# 40S ribosomal protein S14 (GLYMA_15G095300), Glycine max

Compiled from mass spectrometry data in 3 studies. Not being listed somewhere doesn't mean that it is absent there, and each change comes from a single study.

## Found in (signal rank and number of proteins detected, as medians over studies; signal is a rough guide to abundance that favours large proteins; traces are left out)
- root	#150 of 5500 (1 study)
- alternative protein food	#150 of 4300 (1 study)
- tempeh (microbial community with Glycine max)	#150 of 1100 (1 study)